## CYTH3 Cytohesin-3 in Homo sapiens

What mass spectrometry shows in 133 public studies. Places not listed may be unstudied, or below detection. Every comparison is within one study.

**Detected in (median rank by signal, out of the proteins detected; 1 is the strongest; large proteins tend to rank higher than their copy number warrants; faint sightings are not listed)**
• temporal cortex [no. 1200 of 5300 (1 study)]
• temporal lobe [no. 1400 of 3800 (1 study)]
• parietal cortex [no. 1400 of 3700 (1 study)]
• WM239A cells [no. 2000 of 7200 (1 study)]
• brain [no. 1700 of 4700 (3 studies, 1700 to 2100)]
• NIH:OVCAR-3 cells [no. 1800 of 4900 (1 study)]
• pheochromocytoma cells [no. 1500 of 3600 (1 study)]
• middle temporal gyrus [no. 1500 of 3200 (1 study)]
• frontal cortex [no. 1900 of 5300 (2 studies, 1200 to 2600)]
• sensorimotor cortex [no. 1500 of 3200 (1 study)]
• occipital cortex [no. 1800 of 3800 (1 study)]
• mammary epithelial and breast cancer cell lines [no. 1900 of 4300 (1 study)]
• ARPE-19 cells [no. 2700 of 8300 (1 study)]
• placenta [no. 1500 of 2500 (1 study)]
• HFFF2 cells [no. 2600 of 6700 (1 study)]
• HFFF-TERT fibroblasts (Homo sapiens with human cytomegalovirus) [no. 2500 of 5800 (1 study)]
• NCI-H1568 cells [no. 2800 of 7200 (1 study)]
• skin [no. 2500 of 5400 (1 study)]
• glioma stem cells [no. 2800 of 7000 (1 study)]
• Kasumi-1 cells [no. 2200 of 4200 (1 study)]
• fibroblasts (Homo sapiens with Murine respirovirus) [no. 3000 of 7300 (1 study)]
• fibroblasts [no. 3000 of 7300 (1 study)]
• LGG275 astrocytoma cells [no. 2600 of 5300 (1 study)]
• SK-MEL-28 cells [no. 3800 of 11000 (1 study)]
• medulla oblongata [no. 2000 of 2900 (1 study)]
• K029A cells [no. 3000 of 6600 (1 study)]
• SK-MEL-2 cells [no. 3300 of 8000 (1 study)]
• HMy2.C1R cells [no. 3200 of 7700 (1 study)]
• cardiac fibroblasts [no. 2300 of 3900 (1 study)]
• cerebellum [no. 2300 of 3900 (1 study)]
• IMR-90 cells [no. 3200 of 7500 (1 study)]
• skin fibroblasts [no. 3300 of 7300 (2 studies, 3000 to 3700)]
• heart [no. 2600 of 4300 (2 studies, 2400 to 2800)]
• keratinocytes [no. 2700 of 4900 (1 study)]
• entorhinal cortex [no. 2700 of 4800 (1 study)]
• cerebral cortex [no. 3000 of 5600 (3 studies, 2400 to 3100)]
• heart left ventricle [no. 3100 of 5500 (1 study)]
• NCI-H292 cells [no. 3200 of 6000 (1 study)]
• IGROV1 cells [no. 3000 of 5200 (1 study)]
• CaOV3 cells [no. 3000 of 5000 (1 study)]
• endometrium [no. 2700 of 4000 (1 study)]
• SW480 cells [no. 3800 of 7700 (4 studies, 2100 to 4200)]
• LX-2 cells [no. 3700 of 7300 (2 studies, 3300 to 4100)]
• melanoma [no. 3700 of 7300 (3 studies, 3200 to 4400)]
• KCNR cells [no. 4100 of 8700 (1 study)]
• OVSAHO cells [no. 3100 of 5000 (1 study)]
• perirhinal cortex [no. 3100 of 4900 (1 study)]
• midbrain organoids [no. 3500 of 6300 (1 study)]
• prefrontal cortex [no. 4200 of 8500 (1 study)]
• hippocampus [no. 3200 of 5000 (2 studies, 3000 to 3500)]
• ES-2 cells [no. 3200 of 4800 (1 study)]
• lung [no. 3700 of 6600 (2 studies, 1600 to 5900)]
• valve interstitial cells [no. 4000 of 7600 (1 study)]
• Calu-3 cells (Homo sapiens with Severe acute respiratory syndrome coronavirus 2) [no. 4000 of 7400 (1 study)]
• Mast97 cells [no. 4300 of 8700 (1 study)]
• kidney [no. 3800 of 6400 (1 study)]
• A549 cells [no. 4200 of 7900 (5 studies, 4000 to 6200)]
• MAST109 cells [no. 4400 of 8700 (1 study)]
• substantia nigra [no. 3500 of 5200 (1 study)]
• breast tumor [no. 4000 of 6700 (1 study)]
• LPS141 cells [no. 4400 of 8200 (1 study)]
• CA1 region of hippocampus [no. 3600 of 5300 (1 study)]
• OVCAR-8 cells [no. 4000 of 6600 (1 study)]
• BJ-5ta cells [no. 3900 of 6400 (1 study)]
• dermal fibroblasts [no. 3800 of 5900 (3 studies, 2400 to 4000)]
• HFFF-TERT fibroblasts [no. 4200 of 7000 (1 study)]
• bone marrow mesenchymal stromal cells [no. 3800 of 5800 (1 study)]
• HFF-1 cells [no. 3900 of 6000 (2 studies, 2100 to 5700)]
• left ventricle [no. 4100 of 6700 (2 studies, 4100 to 4200)]
• foreskin fibroblasts [no. 4800 of 8800 (1 study)]
• MDA-MB-231 cells [no. 4300 of 7000 (4 studies, 2800 to 6400)]
• OVCAR-3 cells [no. 4800 of 8700 (2 studies, 3700 to 5800)]
• iPSC-derived cardiomyocytes [no. 4000 of 6000 (1 study)]
• SH-SY5Y cells [no. 4700 of 8400 (5 studies, 2100 to 5000)]
• U2OS cells [no. 4500 of 7600 (5 studies, 2700 to 6800)]
• synovial membrane [no. 4300 of 7000 (1 study)]
• A375 cells [no. 4400 of 7400 (2 studies, 3700 to 5200)]
• A-498 cells [no. 4400 of 7400 (1 study)]
• Panc-1 cells [no. 4200 of 6600 (2 studies, 3000 to 5400)]
• white matter [no. 4300 of 6900 (1 study)]
• A431 cells [no. 4600 of 8000 (2 studies, 4300 to 5000)]
• MD55A3 cells [no. 4700 of 7700 (1 study)]
• mesangial cells [no. 4500 of 6800 (1 study)]
• 22Rv1 cells [no. 4700 of 7300 (1 study)]
• retinal pigment epithelium [no. 4700 of 7100 (1 study)]
• thoracic aorta [no. 4600 of 6800 (1 study)]
• COR-L24 cells [no. 5200 of 8500 (1 study)]
• HFFF-TERT fibroblasts (Homo sapiens with Vaccinia virus) [no. 4900 of 7200 (1 study)]
• iPSC-derived macrophages [no. 5600 of 9100 (1 study)]
• BLM cells [no. 5200 of 7700 (1 study)]
• HAP1 cells [no. 5600 of 9000 (2 studies, 4700 to 6600)]
• kidney tubular epithelial cells [no. 5700 of 9200 (1 study)]
• embryoid bodies [no. 5800 of 8900 (1 study)]
• embryonic stem cells [no. 5900 of 9200 (2 studies)]
• 1321N1 cells [no. 6800 of 11000 (1 study)]
• LS180 cells [no. 7300 of 11000 (1 study)]

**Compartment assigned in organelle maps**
• cytosol [SGBS preadipocytes]

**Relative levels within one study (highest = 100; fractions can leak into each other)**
• HCC1187 cells 100, SK-BR-3 cells 89, HCC1937 cells 88, HCC70 cells 66, down to LCC2 cells 33
• MDA-MB-157 cells 100, BT-20 cells 72, HCC1143 cells 71, SUM149PT cells 42, down to MCF7 cells 30
• foreskin fibroblasts 100, embryoid bodies 59, embryonic stem cells 54
• SK-MEL-1 cells 100, G-361 cells 94, SK-MEL-3 cells 38, RPMI-7951 cells 22, down to A375 cells 17
• SUP-B15 cells 100, MHH-CALL-3 cells 79, NALM-6 cells 76, REH cells 75, down to COG-LL-332h cells 13
• stromal vascular fraction 100, white adipose tissue 58, adipocytes 37
• SNU-182 cells 100, SNU-387 cells 85, HLE cells 53, PH5CH hepatocytes 50, down to HepG2 cells 10
• SK-MEL-2 cells 100, A431 cells 54, LPS141 cells 53, BLM cells 30, down to NCI-H1975 cells 18
• U2OS cells 100, Jurkat cells 10, RKO cells 8, LNCaP cells 7, down to HEK293 cells 2
• SNU-182 cells 100, SNU-387 cells 85, HLE cells 53, PH5CM-LTb1 cells 52, down to HepG2 cells 10
• NIH:OVCAR-3 cells 100, CaOV3 cells 49, IGROV1 cells 44, ES-2 cells 40, down to SK-OV-3 cells 25

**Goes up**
• gefitinib (48 h) vs untreated, both with control siRNA — human A431 epidermoid carcinoma cells — 1.4× (n=3)
• osteogenic induction for 14 days vs growth medium (day 0), mock control cells — human ASC/TERT1 adipose-derived mesenchymal stem cells carrying an empty vector — 2× (n=3)
• cortical organoids (IDMA medium) vs undifferentiated iPSCs — 10-week cortical organoids differentiated from human induced pluripotent stem cells vs human induced pluripotent stem cells (UCLiOO017-A-1 line) — quantified only in IDMA organoid (n=3)
• cortical organoids (BrainPhys medium) vs undifferentiated iPSCs — 10-week cortical organoids differentiated from human induced pluripotent stem cells vs human induced pluripotent stem cells (UCLiOO017-A-1 line) — quantified only in BrainPhys organoid (n=3)
• covalent PIN1 inhibitor CL71 vs DMSO — cultured human cells — 1.3× (n=2)
• MLN4924 (2 µM, 6 h) vs DMSO — human HEK293T cells — quantified only in MLN4924 6 h (n=3)
• MLN4924 (2 µM, 24 h) vs DMSO — human HEK293T cells — quantified only in MLN4924 24 h (n=3)
• MG132 (from 2 h after infection) vs no MG132, in vaccinia virus infection at 12 h — human HFFF-TERT fibroblasts — 1.4× (n=3)
• DMAG-17 (3 days) vs untreated — proliferative early-passage human IMR90 lung fibroblasts — 1.5× (n=3)
• serum starvation (0.01% FBS, 1 day) vs complete medium — proliferative early-passage human IMR90 lung fibroblasts — 1.6× (n=3)
• day 17 of differentiation vs day 0 — human induced pluripotent stem cells differentiated into keratinocytes in culture — 2.3× (n=5)
• RMC-7977 (168 h) vs DMSO — human PANC-1 pancreatic cancer cells — 1.6× (n=3)
• 12 h after enzymatic dissociation vs undissociated monolayer — human induced pluripotent stem cell-derived retinal pigment epithelium monolayers — 1.6× (n=3)
• palbociclib alone (enlarged) vs palbociclib plus Torin1 for 6 days — human RPE1 cells arrested in G1 with palbociclib — 1.6× (n=3)
• CTCF degradation by IAA (48 h) vs untreated — human SEM B-cell acute lymphoblastic leukemia cells carrying an auxin-inducible degron on CTCF — 1.6× (n=3)
• differentiated vs undifferentiated, wild type — human SH-SY5Y neuroblastoma cells — 1.6× (n=3)
• EZH2 inhibitor vs DMSO — human SU-DHL-6 diffuse large B cell lymphoma cells — 1.5× (n=4)

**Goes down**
• 22Rv1 prostate cancer cells vs benign RWPE-1 cells, both in MEM — human 22Rv1 prostate cancer cells vs human RWPE-1 benign prostate epithelial cells — 2.1× (n=3)
• adrenocortical tumour vs normal adrenal tissue — adrenal gland tissue from children — 2× (n=32)
• EBV infection (2 days) vs uninfected — primary B cells isolated from human peripheral blood and cultured — 1.6× (n=3)
• Torin vs DMSO — cultured human cells (FamC set) — 1.4× (n=4)
• Torin vs DMSO — cultured human cells (FamB set) — 1.4× (n=4)
• conversion into adipocyte-like cells vs non-converted fibroblasts — normal human dermal fibroblasts cultured in vitro — quantified only in Fibroblasts (n=6)
• rosiglitazone vs solvent control — adipocytes differentiated in culture from stromal vascular fraction cells of human subcutaneous adipose tissue — 1.8× (n=7)
• HCMV infection (72 h) vs mock, in wild-type cells — human HFF-1 foreskin fibroblasts — 2.3× (n=4)
• HCMV infection (72 h) vs mock, in ZAP knockout cells — human HFF-1 foreskin fibroblasts — 2× (n=4)
• iPSC 201B7 vs parental dermal fibroblasts — human induced pluripotent stem cells 201B7 vs human dermal fibroblasts HDF1388 in culture — quantified only in Fibroblasts (n=3)
• chronic BRAF-inhibitor resistant vs parental, both DMSO-treated — human K029A melanoma cells — 2.9× (n=3)
• differentiation day 2 (48 h) vs proliferating myoblasts (day -1) — immortalized human KM155C25 skeletal muscle satellite cells — 1.5× (n=3)
• differentiation day 3 (72 h) vs proliferating myoblasts (day -1) — immortalized human KM155C25 skeletal muscle satellite cells — 1.6× (n=3)
• differentiation day 4 (96 h) vs proliferating myoblasts (day -1) — immortalized human KM155C25 skeletal muscle satellite cells — 1.5× (n=3)
• squamous cell carcinoma vs adenocarcinoma — early-stage non-small cell lung cancer tumours — 1.4× (n=32)
• large cell carcinoma vs adenocarcinoma — early-stage non-small cell lung cancer tumours — 1.3× (n=22)
• large cell neuroendocrine carcinoma vs adenocarcinoma — early-stage non-small cell lung cancer tumours — 1.5× (n=10)
• cisplatin-resistant vs cisplatin-sensitive — human MDA-MB-231 triple-negative breast cancer cells — 1.6× (n=3)
• doxycycline-induced CDS2 knockout vs DMSO vehicle — human MP41 uveal melanoma cells expressing Cas9 with a doxycycline-inducible CDS2 sgRNA — 1.5× (n=3)
• doxycycline-induced CDS2 knockout vs DMSO vehicle — human OMM2.5 uveal melanoma cells expressing Cas9 with a doxycycline-inducible CDS2 sgRNA — 1.9× (n=3)
• PC3 prostate cancer cells vs benign RWPE-1 cells, both in MEM — human PC3 prostate cancer cells vs human RWPE-1 benign prostate epithelial cells — 1.7× (n=3)
• KSFM vs MEM culture medium in RWPE-1 cells — human RWPE-1 benign prostate epithelial cells — 1.7× (n=3)
• 10 µM TBBPS vs DMSO (4 days) — in vitro differentiated human SGBS adipocytes — 1.6× (n=4)
• differentiation for 10 days vs undifferentiated, wild type — human SH-SY5Y neuroblastoma cells — 2× (n=3)
• temozolomide for 6 days vs untreated — human U251 glioblastoma cells under continuous temozolomide treatment — 2.9× (n=5)
• temozolomide for 10 days vs untreated — human U251 glioblastoma cells under continuous temozolomide treatment — 1.6× (n=5)
• 1 nM R1881 for 28 h vs DMSO — human VCaP prostate cancer cells after 2 days in hormone-deprived medium — 1.6× (n=3)

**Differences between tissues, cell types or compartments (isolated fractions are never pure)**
• primary adipocytes vs stromal vascular fraction — Homo sapiens — 2.7× lower (n=7)
• foreskin fibroblasts vs HS980 embryonic stem cells — Homo sapiens — 1.9× higher (n=3)
• nuclear vs cytoplasmic fraction, mock-infected — Homo sapiens foreskin fibroblasts — 3.8× lower (n=3)
• HepG2 cells vs PH5CH hepatocytes — Homo sapiens — 4.8× lower (n=3)
• KURAMOCHI vs NIHOVCAR3 cells — Homo sapiens — 3.4× lower (n=6)